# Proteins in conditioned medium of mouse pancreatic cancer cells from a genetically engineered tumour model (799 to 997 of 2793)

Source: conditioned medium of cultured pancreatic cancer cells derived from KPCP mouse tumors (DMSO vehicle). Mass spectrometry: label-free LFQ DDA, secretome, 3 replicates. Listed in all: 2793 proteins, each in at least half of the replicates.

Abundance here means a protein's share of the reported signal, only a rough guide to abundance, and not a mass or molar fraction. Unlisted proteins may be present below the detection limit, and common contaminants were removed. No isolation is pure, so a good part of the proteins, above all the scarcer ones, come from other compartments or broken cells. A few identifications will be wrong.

799. Pik3ip1 [Q7TMJ8] [0.014%, usual location: cell membrane]
800. Parp1 [P11103] [0.014%, usual location: chromosome and nucleus]
801. Mat2a [Q3THS6] [0.014%]
802. Cmpk1 [Q9DBP5] [0.014%, usual location: nucleus and cytoplasm]
803. Plaa [P27612] [0.014%, usual location: nucleus and cytoplasm]
804. Nln [Q91YP2] [0.014%, usual location: mitochondrion and cytoplasm]
805. Myh10 [Q61879] [0.014%, usual location: cell projection and lamellipodium]
806. Myo18a [Q9JMH9] [0.013%, usual location: Golgi and cytoplasm]
807. Edf1 [Q9JMG1] [0.013%, usual location: cytoplasm and nucleus]
808. Lrrfip1 [Q3UZ39] [0.013%, usual location: nucleus and cytoplasm]
809. Ilf2 [Q9CXY6] [0.013%, usual location: nucleus and nucleolus]
810. Dnajc3 [Q91YW3] [0.013%, usual location: endoplasmic reticulum]
811. Xrn2 [Q9DBR1] [0.013%, usual location: nucleus and nucleolus]
812. Rock2 [P70336] [0.013%, usual location: cytoplasm and cell membrane]
813. Colgalt1 [Q8K297] [0.013%, usual location: endoplasmic reticulum]
814. Blmh [Q8R016] [0.013%, usual location: cytoplasm and cytoplasmic granule]
815. Cab39 [Q06138] [0.013%, usual location: cytoplasm]
816. Macroh2a1 [Q9QZQ8] [0.013%, usual location: nucleus and chromosome]
817. Sh3gl1 [Q62419] [0.013%, usual location: cytoplasm and early endosome membrane]
818. Acp1 [Q9D358] [0.013%, usual location: cytoplasm]
819. Usp7 [Q6A4J8] [0.013%, usual location: nucleus and cytoplasm]
820. Idi1 [P58044] [0.013%, usual location: peroxisome]
821. Tbl1x [Q9QXE7] [0.013%, usual location: nucleus]
822. Apeh [Q8R146] [0.013%, usual location: cytoplasm]
823. Tnfsf9 [P41274] [0.013%, usual location: membrane]
824. Nif3l1 [Q9EQ80] [0.013%, usual location: cytoplasm and nucleus]
825. Sec31a [Q3UPL0] [0.013%, usual location: cytoplasm and cytoplasmic vesicle]
826. Glrx3 [Q9CQM9] [0.013%, usual location: cytoplasm and cytosol]
827. Oaf [Q8QZR4] [0.013%]
828. Eno3 [P21550] [0.013%, usual location: cytoplasm]
829. Hexa [P29416] [0.013%, usual location: lysosome]
830. Ptpa [P58389] [0.013%, usual location: cytoplasm and nucleus]
831. Puf60 [Q3UEB3] [0.013%, usual location: nucleus]
832. Pdcd5 [P56812] [0.013%]
833. Vcan [Q62059] [0.013%, usual location: secreted and extracellular space]
834. Aldh2 [P47738] [0.013%, usual location: mitochondrion]
835. Cast [P51125] [0.013%]
836. Pura [P42669] [0.013%, usual location: nucleus]
837. Snx12 [O70493] [0.013%, usual location: membrane]
838. Cttn [Q60598] [0.012%, usual location: cytoplasm and cytoskeleton]
839. Arhgap1 [Q5FWK3] [0.012%, usual location: cytoplasm]
840. Pea15 [Q62048] [0.012%, usual location: cytoplasm]
841. Vegfc [P97953] [0.012%, usual location: secreted]
842. Actl6a [Q9Z2N8] [0.012%, usual location: nucleus]
843. Aprt [P08030] [0.012%, usual location: cytoplasm]
844. Pcsk6 [E9Q4D0] [0.012%]
845. Myof [Q69ZN7] [0.012%, usual location: cell membrane and nucleus]
846. Gxylt1 [Q3UHH8] [0.012%, usual location: membrane]
847. Megf10 [Q6DIB5] [0.012%, usual location: cell membrane and cell projection]
848. Serpinb9b [Q9DAV6] [0.012%]
849. Fhl3 [Q9R059] [0.012%, usual location: nucleus and cytoplasm]
850. Nrdc [Q8BHG1] [0.012%, usual location: mitochondrion and cell projection]
851. Ap2m1 [P84091] [0.012%, usual location: cell membrane and membrane]
852. Tsnax [Q9QZE7] [0.012%, usual location: cytoplasm and perinuclear region]
853. Wfdc2 [Q9DAU7] [0.012%, usual location: secreted]
854. Dpy30 [Q99LT0] [0.012%, usual location: nucleus and Golgi]
855. Stc2 [O88452] [0.012%, usual location: secreted]
856. Lmo7 [E9PYF4] [0.012%]
857. Pfdn5 [Q9WU28] [0.012%, usual location: nucleus]
858. Ctps1 [P70698] [0.012%, usual location: cytoplasm and cytosol]
859. Ostf1 [Q62422] [0.012%, usual location: cytoplasm]
860. Eppk1 [Q8R0W0] [0.012%, usual location: cytoplasm and cytoskeleton]
861. Ap1m1 [P35585] [0.012%, usual location: Golgi and cytoplasmic vesicle]
862. Slc3a2 [P10852] [0.012%, usual location: apical cell membrane and cell membrane]
863. Hspa4l [P48722] [0.012%, usual location: cytoplasm and nucleus]
864. Uxs1 [Q91XL3] [0.012%, usual location: Golgi]
865. Hcfc1 [Q61191] [0.012%, usual location: nucleus and cytoplasm]
866. Crkl [P47941] [0.012%]
867. Kpna2 [P52293] [0.012%, usual location: cytoplasm and nucleus]
868. B4galnt1 [Q09200] [0.012%, usual location: Golgi]
869. Rhoa/Rhoc [Q9QUI0] [0.012%, usual location: cell membrane and cytoplasm]
870. Ccdc180 [F6QNN0] [0.012%, seen in 2 of 3]
871. Eif2s2 [Q99L45] [0.012%, usual location: cytoplasm and cytosol]
872. Eif3g [Q9Z1D1] [0.012%, usual location: cytoplasm and nucleus]
873. Nedd4 [P46935] [0.012%, usual location: cytoplasm and nucleus]
874. Vapa [Q9WV55] [0.012%, usual location: endoplasmic reticulum and cell membrane]
875. Ppm1f [Q8CGA0] [0.012%]
876. Shmt2 [Q9CZN7] [0.012%, usual location: mitochondrion and cytoplasm]
877. Rsu1 [Q01730] [0.012%]
878. Kpna3 [O35344] [0.012%, usual location: cytoplasm and nucleus]
879. Myo15b [I7HPW8] [0.012%, seen in 2 of 3]
880. Xpo4 [Q9ESJ0] [0.011%, usual location: cytoplasm and nucleus]
881. Ewsr1 [Q61545] [0.011%, usual location: nucleus and cytoplasm]
882. Col12a1 [Q60847] [0.011%, usual location: secreted and extracellular space]
883. Ddx17 [Q501J6] [0.011%, usual location: nucleus and nucleolus]
884. Erc1 [Q99MI1] [0.011%, usual location: cytoplasm and cytoskeleton]
885. Srrm2 [Q8BTI8] [0.011%, usual location: nucleus]
886. Blvra [Q9CY64] [0.011%, usual location: cytoplasm and cytosol]
887. Eml4 [Q3UMY5] [0.011%, usual location: cytoplasm and cytoskeleton]
888. Uso1 [Q9Z1Z0] [0.011%, usual location: cytoplasm and cytosol]
889. Eea1 [Q8BL66] [0.011%, usual location: cytoplasm and early endosome membrane]
890. Cltb [Q6IRU5] [0.011%, usual location: cytoplasmic vesicle membrane and membrane]
891. Srm [Q64674] [0.011%]
892. Man2b2 [O54782] [0.011%, usual location: secreted]
893. Psmc1 [P62192] [0.011%, usual location: cytoplasm and nucleus]
894. Psmc5 [P62196] [0.011%, usual location: cytoplasm and nucleus]
895. Farsa [Q8C0C7] [0.011%, usual location: cytoplasm]
896. Epha4 [Q03137] [0.011%, usual location: cell membrane and cell projection]
897. Papss1 [Q60967] [0.011%]
898. Sh3bgrl3 [Q91VW3] [0.011%, usual location: cytoplasm and cytosol]
899. B4galt5 [Q9JMK0] [0.011%, usual location: Golgi]
900. Rpl7a [P12970] [0.011%, usual location: cytoplasm]
901. Ubap2l [Q80X50] [0.011%, usual location: nucleus and chromosome]
902. Capn1 [O35350] [0.011%, usual location: cytoplasm and cell membrane]
903. Ap1b1 [O35643] [0.011%, usual location: cytoplasmic vesicle and clathrin-coated vesicle membrane]
904. Lman1 [Q9D0F3] [0.011%, usual location: endoplasmic reticulum and Golgi]
905. Anxa7 [Q07076] [0.011%]
906. Usp9x [P70398] [0.011%, usual location: cytoplasm and cytosol]
907. C1qbp [O35658] [0.011%, usual location: mitochondrion and nucleus]
908. Sec23a [Q01405] [0.011%, usual location: cytoplasmic vesicle and copii-coated vesicle membrane]
909. Dld [O08749] [0.011%, usual location: mitochondrion and nucleus]
910. Ifnar2 [O35664] [0.011%, usual location: cell membrane and secreted]
911. Niban1 [Q3UW53] [0.011%, usual location: cytoplasm and membrane]
912. Ehd1 [Q9WVK4] [0.011%, usual location: recycling endosome membrane and early endosome membrane]
913. Mtrex [Q9CZU3] [0.011%, usual location: nucleus and nucleoplasm]
914. Nqo2 [Q9JI75] [0.011%, usual location: cytoplasm]
915. Psmc4 [P54775] [0.011%, usual location: cytoplasm and nucleus]
916. Sec24c [G3X972] [0.011%]
917. Pafah1b3 [Q61205] [0.011%, usual location: cytoplasm]
918. Mybbp1a [Q7TPV4] [0.011%, usual location: nucleus and nucleolus]
919. Pgp [Q8CHP8] [0.011%]
920. Uggt1 [Q6P5E4] [0.011%, usual location: endoplasmic reticulum]
921. Stat1 [P42225] [0.011%, usual location: cytoplasm and nucleus]
922. Dctn1 [O08788] [0.011%, usual location: cytoplasm and cytoskeleton]
923. Drg1 [P32233] [0.011%, usual location: nucleus and cytoplasm]
924. Tardbp [Q921F2] [0.01%, usual location: nucleus and cytoplasm]
925. Aldh7a1 [Q9DBF1] [0.01%, usual location: cytoplasm and cytosol]
926. Rtcb [Q99LF4] [0.01%, usual location: nucleus and cytoplasm]
927. Mt1 [P02802] [0.01%]
928. Cul3 [Q9JLV5] [0.01%, usual location: nucleus and Golgi]
929. Add1 [Q9QYC0] [0.01%, usual location: cytoplasm and cytoskeleton]
930. Glud1 [P26443] [0.01%, usual location: mitochondrion and endoplasmic reticulum]
931. Casp8 [O89110] [0.01%, usual location: cytoplasm and nucleus]
932. Ifit3 [Q64345] [0.01%, usual location: cytoplasm and mitochondrion]
933. Sec13 [Q9D1M0] [0.01%, usual location: cytoplasmic vesicle and copii-coated vesicle membrane]
934. Rab1a [P62821] [0.01%, usual location: Golgi and endoplasmic reticulum]
935. Pfdn2 [O70591] [0.01%, usual location: nucleus and cytoplasm]
936. Snrpd2 [P62317] [0.01%, usual location: cytoplasm and cytosol]
937. Stk24 [Q99KH8] [0.01%, usual location: cytoplasm and nucleus]
938. Timm13 [P62075] [0.01%, usual location: mitochondrion]
939. Gba1 [P17439] [0.01%, usual location: lysosome]
940. Hs3st1 [O35310] [0.01%, usual location: Golgi]
941. Trnt1 [Q8K1J6] [0.01%, usual location: mitochondrion and cytoplasm]
942. Gps1 [Q99LD4] [0.01%, usual location: cytoplasm and nucleus]
943. Hmga2 [P52927] [0.01%, usual location: nucleus]
944. Prkcq [Q02111] [0.01%, seen in 2 of 3, usual location: cytoplasm and cell membrane]
945. Epb41l2 [O70318] [0.01%, usual location: cytoplasm and cytoskeleton]
946. Asap2 [Q7SIG6] [0.01%, usual location: cytoplasm and Golgi]
947. Wdr12 [Q9JJA4] [0.01%, usual location: nucleus and nucleolus]
948. Plod1 [Q9R0E2] [0.01%, usual location: rough endoplasmic reticulum membrane]
949. Eif3k [Q9DBZ5] [0.01%, usual location: nucleus and cytoplasm]
950. Kif23 [E9Q5G3] [0.01%, usual location: nucleus and cytoplasm]
951. Ap2a1 [P17426] [0.01%, usual location: cell membrane and membrane]
952. Rpl6 [P47911] [0.01%, usual location: cytoplasm and cytosol]
953. Cryz [P47199] [0.01%, usual location: cytoplasm]
954. Dnajc8 [Q6NZB0] [0.01%, usual location: nucleus]
955. Sema3a [O08665] [0.01%, usual location: secreted]
956. Cbx5 [Q61686] [0.01%, usual location: nucleus and chromosome]
957. Ciapin1 [Q8WTY4] [0.01%, usual location: cytoplasm and nucleus]
958. Nucb2 [P81117] [0.01%, usual location: cytoplasm and perikaryon]
959. Rps5 [P97461] [0.01%, usual location: cytoplasm and nucleus]
960. Fam20c [Q5MJS3] [0.01%, usual location: Golgi and secreted]
961. Sf1 [Q64213] [0.0099%, usual location: nucleus]
962. Spr [Q64105] [0.0099%, usual location: cytoplasm]
963. Psmc6 [P62334] [0.0099%, usual location: cytoplasm and nucleus]
964. Gclc [P97494] [0.0099%]
965. Eci1 [P42125] [0.0099%, usual location: mitochondrion]
966. Cpsf6 [Q6NVF9] [0.0099%, usual location: nucleus and nucleoplasm]
967. Ppp1r14b [Q62084] [0.0099%, usual location: cytoplasm]
968. Ggta1 [P23336] [0.0099%, usual location: Golgi]
969. Cdc42 [P60766] [0.0099%, usual location: cell membrane and midbody]
970. Vldlr [P98156] [0.0099%, usual location: membrane and clathrin-coated pit]
971. Atp5f1b [P56480] [0.0099%, usual location: mitochondrion]
972. Ufm1 [P61961] [0.0098%, usual location: nucleus and cytoplasm]
973. Rock1 [P70335] [0.0098%, usual location: cytoplasm and cytoskeleton]
974. Afdn [E9Q852] [0.0098%]
975. Pcdh7 [A2RS43] [0.0098%]
976. Acadl [P51174] [0.0098%, usual location: mitochondrion]
977. Yars1 [Q91WQ3] [0.0098%, usual location: cytoplasm and nucleus]
978. Tuba4a [P68368] [0.0098%, usual location: cytoplasm and cytoskeleton]
979. Ptgr1 [Q91YR9] [0.0098%, usual location: cytoplasm]
980. Smarcc2 [Q6PDG5] [0.0097%, usual location: nucleus]
981. Pcdh1 [Q8CFX3] [0.0097%]
982. Gm2a [Q60648] [0.0097%, usual location: lysosome]
983. Ncbp1 [Q3UYV9] [0.0097%, usual location: nucleus and cytoplasm]
984. Tpd52 [Q62393] [0.0097%]
985. Gnpda1 [O88958] [0.0097%, usual location: cytoplasm]
986. Hdlbp [Q8VDJ3] [0.0096%, usual location: cytoplasm and nucleus]
987. Nucks1 [Q80XU3] [0.0096%, usual location: nucleus and chromosome]
988. Hmbs [P22907] [0.0096%, usual location: cytoplasm and cytosol]
989. Lgmn [O89017] [0.0096%, usual location: lysosome]
990. Ahnak2 [E9PYB0] [0.0096%]
991. Dst [Q91ZU6] [0.0095%, usual location: cytoplasm and cytoskeleton]
992. Nbl1 [Q61477] [0.0095%, usual location: secreted]
993. Gfpt1 [P47856] [0.0095%]
994. Lpp [Q8BFW7] [0.0095%, usual location: nucleus and cytoplasm]
995. Vnn1 [Q9Z0K8] [0.0095%, usual location: cell membrane]
996. Naa50 [Q6PGB6] [0.0094%, usual location: cytoplasm and nucleus]
997. Psmb8 [P28063] [0.0094%, usual location: cytoplasm and nucleus]